== MIA2 – SH3 domain-containing protein in Gallus gallus ==

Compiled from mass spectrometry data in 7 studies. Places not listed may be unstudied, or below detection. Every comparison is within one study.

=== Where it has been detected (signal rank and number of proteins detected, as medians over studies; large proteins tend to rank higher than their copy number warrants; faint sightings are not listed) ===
• midbrain — no. 680 of 5800 (1 study)
• brain — no. 1500 of 6300 (1 study)
• liver — no. 1900 of 5300 (1 study)
• bursa of Fabricius (Gallus gallus with Reticuloendotheliosis virus) — no. 2000 of 5600 (1 study)
• chondrogenic micromass culture — no. 2800 of 5900 (1 study)
• DT40 cells — no. 2900 of 4100 (1 study)

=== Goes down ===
• chondrogenic micromass cultures from chicken embryonic limb bud chondroprogenitor cells; day 6 vs day 1 of chondrogenic culture: 1.7x (n=3)

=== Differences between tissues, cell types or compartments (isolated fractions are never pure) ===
• Gallus gallus embryo cells; migrasomes (trypsin) vs cell body: 1.6x lower (n=2)